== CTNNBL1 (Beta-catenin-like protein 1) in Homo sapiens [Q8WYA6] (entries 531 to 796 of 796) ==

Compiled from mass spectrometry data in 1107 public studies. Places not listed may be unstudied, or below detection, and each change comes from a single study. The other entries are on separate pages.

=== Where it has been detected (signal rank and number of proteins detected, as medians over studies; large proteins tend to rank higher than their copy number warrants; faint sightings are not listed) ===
• epidermal keratinocytes  #1900 of 3400 (2 studies, 1700 to 2000)
• coronary artery smooth muscle cells  #2000 of 4000 (1 study)
• nasal mucosa  #2000 of 4000 (1 study)
• kidney  #2100 of 4500 (3 studies, 2100 to 3000)
• pancreatic islets  #2400 of 5800 (2 studies, 2200 to 2700)
• SK-OV-3 cells  #2200 of 4900 (2 studies, 2000 to 2500)
• pheochromocytoma cells  #1900 of 3600 (1 study)
• RCC4 cells  #2600 of 6300 (1 study)
• endometrium  #2000 of 4000 (1 study)
• ovarian clear cell carcinoma cells  #2500 of 6100 (1 study)
• HCT-15 cells  #2500 of 5900 (2 studies, 900 to 4100)
• prostate tumor orthograft (Homo sapiens with Mus musculus)  #1800 of 3000 (1 study)
• CaOV3 cells  #2300 of 5000 (1 study)
• ChiPS4 cells  #2000 of 3900 (1 study)
• exocrine pancreas  #2500 of 5800 (2 studies, 2000 to 3000)
• hepatic stellate cells  #2600 of 6400 (1 study)
• SKOV3-IP1 cells  #2600 of 6300 (1 study)
• neutrophils  #1700 of 2500 (1 study)
• UPMD2 cells  #1900 of 3200 (1 study)
• ACHN cells  #2000 of 3400 (1 study)
• placental villi  #1900 of 3200 (1 study)
• H1975 cells  #1800 of 3000 (1 study)
• THP-1 macrophages (Homo sapiens with Vaccinia virus)  #2900 of 7200 (1 study)
• blood neutrophils  #2200 of 4100 (7 studies, 1400 to 2800)
• olfactory neuroepithelial cells  #1800 of 2900 (1 study)
• iPSC-derived cardioids  #2300 of 4600 (1 study)
• podocytes  #1800 of 2700 (2 studies, 1700 to 1800)
• KURAMOCHI cells  #2400 of 5100 (1 study)
• stem cell-derived cardiomyocyte aggregates  #2100 of 4000 (1 study)
• HPAC cells  #2700 of 6100 (1 study)
• A1847 cells  #2300 of 4400 (1 study)
• iPSC-derived dopaminergic neurons  #3200 of 8800 (1 study)
• hippocampus  #2500 of 5300 (1 study)
• LGG275 astrocytoma cells  #2500 of 5300 (1 study)
• epithelial cells  #1900 of 2900 (1 study)
• granulosa cells  #2500 of 5200 (2 studies, 2400 to 2600)
• craniopharyngioma  #2100 of 3600 (1 study)
• pancreatic tumor  #3200 of 8200 (2 studies, 2800 to 3500)
• CHLA-266 cells  #1800 of 2700 (1 study)
• LS174T cells  #2400 of 4700 (2 studies, 1900 to 3000)
• mesenchymal stem cells  #2800 of 6300 (3 studies, 410 to 4000)
• lung  #3000 of 7300 (4 studies, 1700 to 3100)
• skin fibroblasts  #2400 of 4500 (6 studies, 1500 to 3500)
• skull bone marrow  #2300 of 4300 (1 study)
• bone marrow plasma cells  #2500 of 4900 (2 studies, 2200 to 2700)
• intermediate monocytes  #2300 of 4100 (1 study)
• nasal epithelium ALI culture (Homo sapiens with Severe acute respiratory syndrome coronavirus 2)  #2300 of 4300 (1 study)
• intestinal epithelial cell monolayers  #2600 of 5500 (1 study)
• white matter  #2600 of 5200 (2 studies, 2500 to 2700)
• liver  #2600 of 5300 (9 studies, middle half 2300 to 2700)
• kidney tubulointerstitium  #2900 of 6800 (1 study)
• nasal epithelium ALI culture  #2400 of 4300 (1 study)
• hepatocytes  #2400 of 4500 (5 studies, 2200 to 2900)
• HGEK-16 gingival keratinocytes  #2000 of 3100 (1 study)
• OE19 cells  #2100 of 3200 (1 study)
• head and neck squamous cell carcinoma tumor  #3500 of 9200 (1 study)
• RPTEC/TERT1 cells  #2100 of 3300 (2 studies, 1700 to 2500)
• Huh7 xenograft tumor (Homo sapiens with Mus musculus)  #2400 of 4400 (1 study)
• glioblastoma primary cells  #2100 of 3200 (1 study)
• H4 neuroglioma cells  #2200 of 3500 (1 study)
• A549-ACE2 cells (Homo sapiens with Severe acute respiratory syndrome-related coronavirus)  #2800 of 5700 (1 study)
• colon  #2800 of 5600 (2 studies, 2700 to 2800)
• adipose-derived stem cells  #2100 of 3100 (1 study)
• bronchial epithelial cells  #2500 of 4600 (2 studies, 2100 to 2900)
• heart left ventricle  #3100 of 6800 (2 studies, 2900 to 3300)
• differentiated neural progenitor cells  #2900 of 5900 (1 study)
• colon mucosa  #2600 of 4900 (1 study)
• jejunal enterocytes  #3000 of 6200 (1 study)
• synovial membrane  #3100 of 7000 (1 study)
• colorectal adenoma  #2700 of 5200 (2 studies, 2400 to 3100)
• prostate cancer organoids  #3200 of 7100 (1 study)
• adrenal gland  #3200 of 6900 (2 studies, 2600 to 3700)
• prefrontal cortex  #3500 of 8500 (1 study)
• UPMM3 cells  #2200 of 3200 (1 study)
• organotypic epidermis  #3100 of 6700 (1 study)
• JSQ-3 cells  #2200 of 3300 (1 study)
• bone marrow mesenchymal stromal cells  #2700 of 4800 (2 studies, 2300 to 3100)
• cerebellum  #2400 of 3900 (1 study)
• cardiac fibroblasts  #2400 of 3900 (1 study)
• myotubes  #2700 of 4800 (1 study)
• HGEK-16 gingival keratinocytes (Homo sapiens with Aggregatibacter aphrophilus with Aggregatibacter actinomycetemcomitans)  #2200 of 3300 (1 study)
• ovarian carcinoma  #2600 of 4400 (1 study)
• microglia  #3300 of 7200 (1 study)
• jejunal enteroids  #3200 of 6700 (1 study)
• skull  #2800 of 5100 (1 study)
• choroid plexus organoids  #3200 of 6300 (1 study)
• paraganglioma  #2400 of 3500 (1 study)
• QH cells  #2400 of 3500 (1 study)
• dermal fibroblasts  #3200 of 5900 (5 studies, 2500 to 3300)
• bronchial epithelial cells (Homo sapiens with Severe acute respiratory syndrome-related coronavirus)  #3200 of 5400 (1 study)
• bronchial epithelial cells (Homo sapiens with Severe acute respiratory syndrome coronavirus 2)  #3100 of 5400 (1 study)
• left ventricle  #3500 of 6700 (2 studies, 3100 to 4000)
• mature monocyte-derived dendritic cells  #2600 of 3800 (1 study)
• jejunal mucosa  #3500 of 6400 (1 study)
• dental pulp stem cells  #2900 of 4400 (1 study)
• iPSC-derived midbrain dopaminergic neurons  #3600 of 6800 (2 studies, 2800 to 4400)
• tumor  #3500 of 6200 (1 study)
• synovial fibroblasts  #3400 of 6000 (1 study)
• LNCaP AI cells  #3600 of 6700 (1 study)
• perirhinal cortex  #3100 of 4900 (1 study)
• cerebral cortex  #3300 of 5500 (1 study)
• anterior lens capsule  #3300 of 5500 (1 study)
• proximal tubular epithelial cells  #3700 of 6400 (1 study)
• carotid atherosclerotic plaque  #3100 of 4400 (1 study)
• transplanted colon organoids  #3200 of 4700 (1 study)
• CA1 region of hippocampus  #3400 of 5300 (1 study)
• interventricular septum  #3500 of 5400 (1 study)
• thoracic aorta  #4000 of 6800 (1 study)
• exocrine pancreas parenchyma  #3700 of 5900 (1 study)
• liver spheroids  #3700 of 5900 (1 study)
• IMR-90 cells  #4300 of 7500 (1 study)
• aortic smooth muscle cells  #3600 of 5300 (1 study)
• temporal cortex  #3700 of 5300 (1 study)
• myocardium  #4000 of 6000 (1 study)
• cultured adipocytes  #4000 of 6000 (1 study)

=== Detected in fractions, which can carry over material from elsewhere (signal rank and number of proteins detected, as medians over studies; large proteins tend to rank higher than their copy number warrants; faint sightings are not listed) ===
• HEK293T cells, FUS droplets  #62 of 2400 (1 study)
• HEK293F cells, nucleus  #300 of 5100 (1 study)
• Jurkat cells, extracellular vesicles  #260 of 3600 (1 study)
• HL-60 cells, nucleus  #190 of 1300 (1 study)
• fibroblasts, nucleus  #600 of 6600 (1 study)
• fibroblasts, nucleus (Homo sapiens with Murine respirovirus)  #600 of 6600 (1 study)
• HAP1 cells, nucleus  #410 of 2400 (1 study)
• HEK293 cells, chromatin  #580 of 4500 (1 study)
• BEAS-2B cells, nucleus  #590 of 3600 (1 study)
• U2OS cells, chromatin  #600 of 3600 (2 studies, 500 to 690)
• MDS-L cells, nucleus  #540 of 2400 (1 study)
• Jurkat cells, nucleus  #490 of 1900 (1 study)
• HEK293 cells, nucleoplasm  #720 of 3700 (2 studies, 510 to 920)
• U2OS cells, nucleus  #660 of 3100 (1 study)
• KBM-7 cells, chromatin  #690 of 3200 (1 study)
• HCT116 cells, nucleus  #730 of 3500 (2 studies, 200 to 1300)
• naive pluripotent stem cells, chromatin  #930 of 5600 (1 study)
• U2OS cells, microtubule-enriched residue  #660 of 2800 (1 study)
• HEK293 cells, Sarkosyl-soluble fraction  #760 of 3300 (1 study)
• Huh7 cells, nucleus  #870 of 4200 (1 study)
• PC-3 cells, membranes  #940 of 4600 (1 study)
• HEK293 cells, cytosol  #890 of 3500 (1 study)
• HEK293T cells, microsomes  #1300 of 6400 (1 study)
• SHEP21N cells, membranes  #930 of 3200 (1 study)
• MDA-MB-231 cells, membranes  #1100 of 4300 (1 study)
• HBEC34-KT cells, culture medium  #1200 of 5000 (1 study)
• SU-DHL-5 cells, chromatin  #1000 of 3400 (1 study)
• kidney organoids, cellular fraction  #1100 of 4100 (1 study)
• MDA-MB-231 cells, nucleus  #1400 of 4600 (1 study)
• BLaER1 cells, chromatin  #1400 of 4800 (1 study)
• HEK293F cells, cytoplasm  #1600 of 5700 (1 study)
• engineered vascular tissue, ECM-enriched extract (guanidine)  #2000 of 7800 (1 study)
• engineered vascular tissue, soluble extract  #2400 of 8100 (1 study)

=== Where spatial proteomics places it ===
• nucleus  NCI-H1568 cells, NCI-H1975 cells, NCI-H2009 cells, Flp-In 293 cells, HEK293 cells, iNeurons
• nucleosol  HCC827 cells, MCF7 cells, NCI-H322 cells

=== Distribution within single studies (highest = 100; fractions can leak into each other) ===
• SET-2 cells 100, UT-7 cells 92, HEL92.1.7 cells 57, ME-1 cells 57, down to MM1 cells 23
• KYSE-270 cells 100, SU.86.86 cells 73, COR-L24 cells 56, TT cells 31
• 2102Ep cells 100, embryonic stem cells 78, foreskin fibroblasts 34
• Jurkat cells 100, CAL-33 cells 65, HEK293T cells 53, SK-N-AS cells 48
• pelvis 100, vertebra 78, skull 48
• U2OS cells 100, HEK293T cells 89, HCT116 cells 71, RPE1 cells 56
• MIA PaCa-2 cells 100, Panc 10.05 cells 99, AsPC-1 cells 96, SW1990 cells 93, down to HPAC cells 37
• NCI-H23 cells culture medium 100, NCI-H1975 cells culture medium 62, NCI-H1437 cells culture medium 34
• OVSAHO cells 100, JHOC-5 cells 90, ES-2 cells 73, A2780 cells 70, down to KURAMOCHI cells 42
• MOLM-16 cells 100, K562 cells 54, NOMO-1 cells 45
• fractions of HEK293T cells: whole 100, microsomes 75, REEP5-positive ER membrane vesicles 55
• fractions of MDA-MB-231 cells: large extracellular vesicles 100, small extracellular vesicles 43, blebbisomes 25, motile vesicles 15

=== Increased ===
• SARS-CoV-2 infection vs mock — primary human brain astrocytes cultured from healthy cortical tissue — 1.3x (n=3)
• HIV-1 and SARS-CoV-2 co-infection vs mock — primary human brain astrocytes cultured from healthy cortical tissue — 1.7x (n=3)
• ML-792 (SUMOi) vs DMSO, 24 h after induction — chromatin fraction of human BLaER1 cells — 2.3x (n=3)
• triple-negative breast tumor vs matched adjacent non-tumor tissue — surgically resected breast tissue from patients with triple-negative breast cancer — 2.1x (n=9)
• primary colorectal cancer tumour vs normal colon tissue — formalin-fixed paraffin-embedded tissue from colorectal cancer patients — 1.5x (n=16)
• colorectal cancer tumor vs adjacent normal tissue — colon tissue from colorectal cancer patients — 1.8x (n=45)
• colorectal cancer vs adenoma — colorectal carcinoma tissue vs colorectal adenoma tissue — 1.5x (n=30)
• colorectal adenocarcinoma vs matched benign colonic mucosa — colorectal adenocarcinoma tissue of colorectal cancer patients vs colonic mucosa of colorectal cancer patients — 2.1x (n=15)
• USP18 knockout vs wild type, both treated with IFN — human HAP1 cells — 1.6x (n=3)
• IFNα2a vs untreated, in USP18 knockout — human HAP1 cells — 1.8x (n=3)
• heat shock vs control — crude chromatin fraction of human HEK293 cells — 3x (n=3)
• heat shock followed by recovery vs control — crude chromatin fraction of human HEK293 cells — 2.6x (n=3)
• cPDS vs untreated — human HEK293T cells — 1.5x (n=5)
• HCMV infection (72 h) vs mock, in wild-type cells — human HFF-1 foreskin fibroblasts — 1.7x (n=4)
• iPSC 201B7 vs parental dermal fibroblasts — human induced pluripotent stem cells 201B7 vs human dermal fibroblasts HDF1388 in culture — 2.8x (n=3)
• day 7 of differentiation vs day 0 iPSCs — human Ff-I01 iPSCs differentiated into hepatocyte-like cells in 2D culture — 1.6x (n=3)
• day 9 of differentiation vs day 0 iPSCs — human Ff-I01 iPSCs differentiated into hepatocyte-like cells in 2D culture — 1.4x (n=3)
• hepatocellular carcinoma tumor vs adjacent non-tumor tissue — liver tissue from patients with hepatocellular carcinoma — 3.3x (n=124)
• lymphocyte-rich hepatocellular carcinoma vs adjacent normal tissue — formalin-fixed paraffin-embedded liver tissue from patients with hepatocellular carcinoma — 1.8x (n=13)
• large cell neuroendocrine carcinoma vs adenocarcinoma — early-stage non-small cell lung cancer tumours — 1.4x (n=10)
• co-culture with neural progenitor cells vs spheroids alone — human MCF-7 breast cancer cells FACS-sorted from 3D spheroids — 1.5x (n=4)
• PRLX-93936 (500 nM, 10 h) vs DMSO — human PANC-1 pancreatic cancer cells — 1.5x (n=3)
• pancreatoblastoma vs normal — formalin-fixed paraffin-embedded pancreas tissue from people — 1.5x (n=9)

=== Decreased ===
• 22Rv1 prostate cancer cells vs benign RWPE-1 cells, both in MEM — human 22Rv1 prostate cancer cells vs human RWPE-1 benign prostate epithelial cells — 1.8x (n=3)
• TWS119 (7 µmol/L) vs DMSO — chronically stimulated human primary CD8+ T cells expanded in culture — 1.6x (n=3)
• day 120 vs day 0 of differentiation — human cerebral organoids derived from stem cells — 1.3x (n=4)
• cortical organoids (IDMA medium) vs undifferentiated iPSCs — 10-week cortical organoids differentiated from human induced pluripotent stem cells vs human induced pluripotent stem cells (UCLiOO017-A-1 line) — 3.3x (n=3)
• cortical organoids (BrainPhys medium) vs undifferentiated iPSCs — 10-week cortical organoids differentiated from human induced pluripotent stem cells vs human induced pluripotent stem cells (UCLiOO017-A-1 line) — 6.4x (n=3)
• Alzheimer's disease (Braak 4-6) vs non-demented controls (Braak 0-3) — frontal cortex tissue homogenates from human donors — 1.8x (n=30)
• cerebral amyloid angiopathy vs non-demented controls (Braak 0-3) — frontal cortex tissue homogenates from human donors — 1.5x (n=5)
• gefitinib-resistant HCC827/GR vs parental HCC827 — human HCC827 lung adenocarcinoma cells — 1.5x (n=3)
• Httex1 72Q vs Httex1 16Q — urea-soluble insoluble fraction of human HEK293 cells transfected with huntingtin exon 1 constructs — 2.9x (n=3)
• Httex1 72Q-GFP vs GFP alone — urea-soluble insoluble fraction of human HEK293 cells transfected with huntingtin exon 1 constructs — 1.8x (n=3)
• day 20 of HC3X differentiation vs day 0 undifferentiated — human induced pluripotent stem cells undergoing hepatogenic differentiation — 2.9x (n=4)
• venetoclax-azacitidine resistant subline vs parental — human HL-60 acute myeloid leukemia cells — 1.6x (n=4)
• ionizing radiation-induced senescence vs proliferating cells — human hTERT RPE-1 retinal pigment epithelial cells — 1.8x (n=4)
• Ngn2-induced neurons (18 days) vs hiPSCs — human hiPSC-derived Ngn2-induced neurons vs human hiPSCs — 1.6x (n=2)
• day 60 vs day 5 of maturation, cTnC D65A mutant — human iPSC-derived cardiomyocytes — 4x (n=3)
• iPSC-derived endothelial cells (day 21) vs undifferentiated iPSCs — human iPSC-derived endothelial cells vs human induced pluripotent stem cells — 2.1x (n=3)
• passage 0 vs day 17 of differentiation — human induced pluripotent stem cells differentiated into keratinocytes in culture — 1.5x (n=5)
• day 14 of neuronal differentiation vs undifferentiated iPSCs — human KOLF2.1J iPSCs differentiated into neurons in culture — 1.5x (n=5)
• day 21 of neuronal differentiation vs undifferentiated iPSCs — human KOLF2.1J iPSCs differentiated into neurons in culture — 1.8x (n=5)
• day 28 of neuronal differentiation vs undifferentiated iPSCs — human KOLF2.1J iPSCs differentiated into neurons in culture — 2.4x (n=5)
• day 21 of differentiation vs day 0 iPSCs — human Ff-I01 iPSCs differentiated into hepatocyte-like cells in 2D culture — 1.6x (n=3)
• heat shock (0 h recovery) vs mock shock — NP-40-soluble proteins of human K562 cells — 2x (n=3)
• heat shock (1 h recovery) vs mock shock — NP-40-soluble proteins of human K562 cells — 1.8x (n=3)
• heat shock (2 h recovery) vs mock shock — NP-40-soluble proteins of human K562 cells — 1.9x (n=3)
• heat shock (3 h recovery) vs mock shock — NP-40-soluble proteins of human K562 cells — 1.6x (n=3)
• MYLIP knockdown vs non-targeting control — lysosomes isolated by Lyso-IP from human K562 CRISPRi cells (total lysosomal extract) — 1.5x (n=3)
• ATP6V1E1 knockdown vs non-targeting control — lysosomes isolated by Lyso-IP from human K562 CRISPRi cells (total lysosomal extract) — 2.4x (n=3)
• LNCaP prostate cancer cells vs benign RWPE-1 cells, both in MEM — human LNCaP prostate cancer cells vs human RWPE-1 benign prostate epithelial cells — 2x (n=3)
• palbociclib (7 days) vs DMSO, in serum-containing medium — human MDA-MB-231 breast cancer cells — 1.9x (n=2)
• palbociclib (7 days) vs DMSO, serum-free medium for the last 24 h — human MDA-MB-231 breast cancer cells — 1.8x (n=3)
• formalin-fixed paraffin-embedded vs fresh frozen preservation — WHO grade I meningioma tumour tissue from patients — 2x (n=8)
• day 59 duct-like organoids vs day 13 pancreatic progenitors — pancreatic cells differentiated in vitro from human embryonic stem cell line HUES8 — 1.4x (n=3)
• PC3 prostate cancer cells vs benign RWPE-1 cells, both in MEM — human PC3 prostate cancer cells vs human RWPE-1 benign prostate epithelial cells — 1.6x (n=3)
• day 8 vs day 0 of neuronal induction, 2D culture — human ReNcell neural stem cells differentiated into neurons — 1.4x (n=2)
• day 18 vs day 0 of neuronal induction, 2D culture — human ReNcell neural stem cells differentiated into neurons — 1.9x (n=2)
• reconditioning with whole blood vs decellularized — tissue-engineered human veins — 1.4x (n=15)
• aging vs control — human WI-38 fibroblast cells — 1.7x

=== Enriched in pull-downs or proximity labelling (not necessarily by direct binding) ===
• ARNTL pull-down vs IgG, enzalutamide-resistant 42D cells — RIME pull-downs from human 42D enzalutamide-resistant prostate cancer cells — 4.5x (n=4)
• anti-FLAG (FLAG-TCF7L1) pull-down vs IgG control — chromatin immunoprecipitates from doxycycline-induced human H9-TCF7L1 embryonic stem cells — quantified only in FLAG-TCF7L1 (n=3)
• RBM42-APEX2 pull-down vs parental control without APEX2, both etoposide-treated — streptavidin pull-downs of biotinylated nuclear proteins from human HCT116 cells — quantified only in RBM42-APEX2 etoposide (n=3)
• EYA4-APEX vs cytosolic APEX — APEX proximity-labelling streptavidin pull-downs from human HEK293 cells expressing mu-opioid receptor — 15x (n=3)
• hydroxylamine-treated (S-palmitoylated protein enrichment) vs no hydroxylamine control — acyl-biotin exchange streptavidin pull-downs from human HEK293 cells — 4.7x (n=4)
• FAM134C homodimer pull-down vs Venus fragments alone — anti-GFP pull-downs from human HEK293T cells transiently expressing split-Venus fragments — quantified only in FAM134C homodimer (n=3)
• induced MC089-FLAG pull-down vs empty vector pull-down — anti-FLAG pull-downs from human HEK293T cells — 2.4x (n=4)
• VPS72 antibody IP vs GFP antibody IP — native mononucleosome chromatin immunoprecipitates from human HEK293T cells — 4.7x (n=2)
• SOX11 antibody pull-down vs IgG control — anti-SOX11 or IgG co-immunoprecipitations from formaldehyde-crosslinked human JeKo-1 mantle cell lymphoma cells — 4.5x (n=3)
• MYB ChIP vs IgG ChIP, both DMSO-treated — ChIP pull-downs of crosslinked chromatin from human Jurkat cells — quantified only in DMSO MYB (n=4)
• ARNTL pull-down vs IgG, cells in FBS — RIME pull-downs from human LNCaP prostate cancer cells — 3.8x (n=4)
• TRIM24 pull-down vs IgG — RIME pull-downs from human MCF-7 cells — quantified only in MCF-7 TRIM24 (n=4)
• anti-ER pull-down vs rabbit IgG, both DMSO-treated — RIME pull-downs from human MCF7 cells — quantified only in ER DMSO (n=4)
• 673A-Ald probe pull-down vs DMSO no-probe control — streptavidin pull-downs from human cells with doxycycline-induced NRAS Q61R expression after 14 days of senescence induction — quantified only in 673A-Ald probe (n=4)
• anti-PCGF6 pull-down vs rabbit IgG, DMSO-treated cells — RIME pull-downs from human OCI-Ly7 lymphoma cells — 2.8x (n=4)
• CDK11 pull-down vs rabbit IgG, DMSO-treated cells — pull-downs from nuclear and chromatin lysates of human THP-1 cells — quantified only in CDK11 DMSO (n=3)
• CDK11 pull-down vs rabbit IgG, OTS964-treated cells — pull-downs from nuclear and chromatin lysates of human THP-1 cells — quantified only in CDK11 OTS964 (n=3)

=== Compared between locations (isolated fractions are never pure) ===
• embryonal carcinoma cells vs foreskin fibroblasts — Homo sapiens — 3.2x higher (n=3)
• cancer-associated fibroblasts vs cancer cell lines — Homo sapiens — 1.6x lower (n=3)
• nucleus vs cytosol, resting cells — Homo sapiens CD4+ T cells — 5.4x higher (n=3)
• isolated cerebral vessels vs bulk cortical tissue — cortical brain tissue of healthy adult humans — 5.2x higher (n=4)
• nucleus vs cytoplasm in mock-infected cells — Homo sapiens cultured cells — 17x higher (n=4)
• embryonic stem cells vs foreskin fibroblasts — Homo sapiens — 2.4x higher (n=3)
• foreskin fibroblasts vs H9 embryonic stem cells — Homo sapiens — 1.5x lower (n=3)
• foreskin fibroblasts vs HS980 embryonic stem cells — Homo sapiens — 1.6x lower (n=3)
• nuclear vs cytoplasmic fraction, mock-infected — Homo sapiens foreskin fibroblasts — 3.1x higher (n=3)
• nuclear fraction vs cytoplasmic fraction — Homo sapiens HEK293F cells — 8.6x higher (n=4)
• microsomes vs cell lysate — human HEK293T cells expressing cleavable epitope-tagged REEP5 — 1.4x lower (n=3)
• microsomes vs cell lysate — human HEK293T cells expressing cleavable epitope-tagged SEC61b — 1.6x lower (n=3)
• HepG2 cells vs PH5CH hepatocytes — Homo sapiens — 1.7x higher (n=3)
• HUVECs vs iPSCs — Homo sapiens — 2.4x lower (n=3)
• neurites vs somata, wild-type ZNF804A — Homo sapiens iPSC-derived cortical neurons — 2x lower (n=5)
• 100,000 g pellet vs 10,000 g pellet — extracellular vesicles from conditioned medium of human Jurkat cells — 2x lower (n=3)
• KURAMOCHI vs OVSAHO cells — Homo sapiens — 2.2x lower (n=6)
• CD44-negative GLAST-negative oligodendrocyte-like cells vs CD44-positive GLAST-positive astrocyte-like cells — sorted cells of the IDH1-mutant astrocytoma-derived line LGG275 after growth factor withdrawal — 1.8x higher (n=3)
• MoVes vs small EVs — extracellular vesicles from human MDA-MB-231 breast cancer cells — 2.8x lower (n=3)
• skull vs pelvis — Homo sapiens — 1.9x lower (n=15)
• skull vs vertebra — Homo sapiens — 1.6x lower (n=15)

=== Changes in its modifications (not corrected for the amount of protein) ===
• K83 acetylation (Q8WYA6): HDAC3 knockout with catalytically inactive HDAC3 vs wild type — human HAP1 cells — 1.7x higher (n=3)
• S545 phosphorylation (Q8WYA6): hypoxia and glucose deprivation vs normoxia and glucose-replete — human 5637 bladder cancer cells — 1.5x higher (n=3)
• S545 phosphorylation (Q8WYA6): MRTX1257 (24 h) vs DMSO — human MIA PaCa-2 pancreatic cancer cells — 1.4x higher (n=4)
• S545 phosphorylation (Q8WYA6): LB-100 (4 µM, 12 h) vs untreated — human SW-480 colorectal adenocarcinoma cells — 1.8x lower (n=4)
• S550 phosphorylation (A0A087WUB9): 4 days vs 0 min of differentiation — human pluripotent stem cells differentiating into cerebral organoids — 1.5x higher (n=4)
• S550 phosphorylation (A0A087WUB9): 8 days vs 0 min of differentiation — human pluripotent stem cells differentiating into cerebral organoids — 1.5x higher (n=4)